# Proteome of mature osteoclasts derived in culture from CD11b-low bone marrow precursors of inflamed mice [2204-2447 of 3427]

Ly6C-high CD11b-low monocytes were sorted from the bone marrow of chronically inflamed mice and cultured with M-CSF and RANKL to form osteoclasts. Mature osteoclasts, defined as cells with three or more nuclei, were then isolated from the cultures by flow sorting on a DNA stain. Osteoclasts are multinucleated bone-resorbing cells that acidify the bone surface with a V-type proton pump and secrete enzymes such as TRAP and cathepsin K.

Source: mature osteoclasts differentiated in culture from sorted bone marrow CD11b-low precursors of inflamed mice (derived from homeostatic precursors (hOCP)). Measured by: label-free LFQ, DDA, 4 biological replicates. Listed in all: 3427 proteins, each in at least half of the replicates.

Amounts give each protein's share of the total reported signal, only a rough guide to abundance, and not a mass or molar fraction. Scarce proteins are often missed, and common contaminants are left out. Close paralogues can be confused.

- Slc35e1; 21 ppm
- Wdr12; 21 ppm
- Klc1; 21 ppm
- Thumpd1; 21 ppm
- Dpp7; 21 ppm
- Ptgr1; 21 ppm
- Pbdc1; 21 ppm
- Exosc3; 21 ppm
- Tmem65; 21 ppm
- Mfsd12; 21 ppm
- Snx27; 21 ppm
- Crk; 21 ppm
- Jagn1; 21 ppm
- Smap2; 21 ppm
- Znfx1; 21 ppm
- Ctps1; 20 ppm
- Rpa3; 20 ppm
- Pum2; 20 ppm
- Npepl1; 20 ppm
- Grk2; 20 ppm
- Ddx41; 20 ppm
- Sf3b4; 20 ppm
- Preb; 20 ppm
- Tes; 20 ppm
- Fnbp1; 20 ppm
- Nudt5; 20 ppm
- Dynll2; 20 ppm
- Ap3s1; 20 ppm
- Gapvd1; 20 ppm
- Cryzl2; 20 ppm
- Ivns1abp; 20 ppm
- Nherf1; 20 ppm
- Ppp1cb; 20 ppm
- Pgp; 20 ppm
- Magt1; 20 ppm
- Cd84; 20 ppm
- Sumf1; 20 ppm
- Trip10; 20 ppm
- Tram1; 20 ppm
- Nudcd2; 20 ppm, found in 3 of 4
- Trmt2a; 20 ppm
- Tmed4; 20 ppm
- Akt1; 20 ppm
- Aars2; 20 ppm, found in 3 of 4
- Mfap1b/Mfap1a; 20 ppm
- Sco2; 20 ppm
- Ctnnbl1; 20 ppm
- Ncbp1; 20 ppm
- Eif4a2; 20 ppm, found in 3 of 4
- Mrpl28; 20 ppm
- Afdn; 20 ppm
- Msra; 20 ppm
- Cd109; 20 ppm
- Hacd3; 19 ppm
- Ppp1r12a; 19 ppm
- Rrp9; 19 ppm
- Coa7; 19 ppm, found in 3 of 4
- Cers5; 19 ppm
- Bri3bp; 19 ppm
- Zc3h18; 19 ppm
- Rad50; 19 ppm
- Skic8; 19 ppm
- Vps45; 19 ppm
- Tiprl; 19 ppm
- Cttnbp2nl; 19 ppm
- Man2b2; 19 ppm
- Nudt2; 19 ppm
- Exosc6; 19 ppm
- Smpd4; 19 ppm
- Tep1; 19 ppm
- Clec4a; 19 ppm
- Nol10; 19 ppm
- Zc3h4; 19 ppm
- Plbd2; 19 ppm
- Ctcf; 19 ppm
- Naxd; 19 ppm
- Tollip; 19 ppm
- Pqbp1; 19 ppm
- Wipi2; 19 ppm
- Pccb; 19 ppm
- Ddx27; 19 ppm
- Tigar; 19 ppm
- Ptgr3; 19 ppm
- Mrps17; 19 ppm
- Gnl2; 19 ppm
- Ptgr2; 19 ppm
- Crlf3; 19 ppm
- Rab3gap1; 19 ppm
- Clasp1; 19 ppm
- Rpp30; 19 ppm
- Fes; 18 ppm
- Wdr75; 18 ppm
- Tars2; 18 ppm
- Prrc2a; 18 ppm
- Ncapg; 18 ppm
- Poldip3; 18 ppm
- Nbas; 18 ppm, found in 3 of 4
- Siglec15; 18 ppm
- Serpinh1; 18 ppm
- Pde2a; 18 ppm
- Tsg101; 18 ppm
- Plekhm1; 18 ppm
- Uqcc1; 18 ppm, found in 3 of 4
- Nudt13; 18 ppm
- Fech; 18 ppm
- Tial1; 18 ppm
- Q6PIU9, Uncharacterized protein FLJ45252 homolog; 18 ppm
- Pdxdc1; 18 ppm
- Mrpl22; 18 ppm
- Galt; 18 ppm
- Rbm47; 18 ppm
- Kctd12; 18 ppm
- Nol11; 18 ppm
- Ptpa; 18 ppm
- Cpne1; 18 ppm
- Psmg1; 18 ppm
- Ufsp2; 18 ppm
- Rragc/Rragd; 18 ppm
- Mtpap; 18 ppm
- Afg3l1; 18 ppm
- Dab2; 18 ppm
- Numb; 18 ppm
- Itga5; 18 ppm
- Kri1; 18 ppm
- Rbm10; 18 ppm
- Srgap2; 18 ppm
- Epb41; 18 ppm
- Clptm1l; 18 ppm
- Rpa1; 18 ppm
- Bak1; 18 ppm
- Cmc1; 18 ppm
- Mrps11; 18 ppm
- Aspscr1; 18 ppm
- Tmem165; 18 ppm
- Ppp4r1; 18 ppm
- Ctdp1; 18 ppm
- Nucb2; 18 ppm
- Lin7c/Lin7a; 18 ppm
- Mcee; 17 ppm
- Zfr; 17 ppm
- Fblim1; 17 ppm
- Hat1; 17 ppm
- Vamp4; 17 ppm, found in 3 of 4
- Gtf2f1; 17 ppm
- Lmf2; 17 ppm
- Ptpn9; 17 ppm
- Erlin1; 17 ppm
- Riox2; 17 ppm
- Slc44a1; 17 ppm
- Sdhaf2; 17 ppm
- Nenf; 17 ppm
- Taco1; 17 ppm
- Ptpn22; 17 ppm
- Slc25a20; 17 ppm
- Eif2b3; 17 ppm
- Nit2; 17 ppm
- Baz2b; 17 ppm
- Nek9; 17 ppm
- Trip11; 17 ppm
- Ppp4r3a; 17 ppm
- Trappc11; 17 ppm
- Eeig1; 17 ppm
- Mrpl14; 17 ppm
- Glrx; 17 ppm
- Prp4k; 17 ppm
- Hars2; 17 ppm
- Pter; 17 ppm
- Sec24b; 17 ppm
- Wdr4; 17 ppm
- Utp3; 17 ppm
- Trex1; 17 ppm
- Nup37; 17 ppm
- Ptpmt1; 17 ppm
- Hgsnat; 17 ppm
- Mrpl11; 17 ppm
- Imp3; 17 ppm
- Creld2; 17 ppm
- Amfr; 17 ppm
- Flad1; 17 ppm
- Mrpl43; 17 ppm
- Cltb; 17 ppm
- Epn1; 16 ppm
- Noc2l; 16 ppm
- Xrn1; 16 ppm
- Cyp20a1; 16 ppm
- Exoc2; 16 ppm
- Lgals8; 16 ppm
- Aifm2; 16 ppm, found in 3 of 4
- Vps52; 16 ppm
- Cpsf2; 16 ppm
- Q3UE31, Uncharacterized protein KIAA0930 homolog; 16 ppm
- Pex3; 16 ppm, found in 3 of 4
- Snx10; 16 ppm
- Rars2; 16 ppm
- Acp2; 16 ppm
- Kcmf1; 16 ppm
- Rbm7; 16 ppm
- Rprd1b; 16 ppm
- Arpin; 16 ppm, found in 3 of 4
- Xpo4; 16 ppm
- Mrps6; 16 ppm
- Ccdc88b; 16 ppm
- Dut; 16 ppm
- Bzw2; 16 ppm
- Cert1; 16 ppm
- Hgs; 16 ppm
- Msto1; 16 ppm
- Hnmt; 16 ppm
- Ciao2b; 16 ppm
- Nup54; 16 ppm
- Sra1; 16 ppm
- Babam1; 16 ppm
- Sdcbp; 16 ppm
- Xab2; 16 ppm
- Krr1; 16 ppm
- Cd180; 16 ppm
- Rbm22; 16 ppm
- Nup160; 16 ppm
- Smap1; 16 ppm
- Thoc1; 16 ppm
- Gda; 16 ppm
- Zfp951; 16 ppm
- Fosl2; 16 ppm
- Plcb4; 16 ppm
- Slc16a1; 16 ppm
- Ascc3; 16 ppm
- Mrps18a; 16 ppm
- Tex10; 16 ppm
- Cenpe; 16 ppm, found in 2 of 4
- Nrbp1; 16 ppm
- Parl; 16 ppm
- Myef2; 16 ppm
- Cog2; 16 ppm
- Bola3; 16 ppm
- Osgep; 16 ppm
- Bid; 16 ppm
- Stag2; 15 ppm
- Gbp7; 15 ppm
- Hpcal1; 15 ppm
- Cul5; 15 ppm
- Dhodh; 15 ppm
- Cab39; 15 ppm
- Cops5; 15 ppm
- Htatsf1; 15 ppm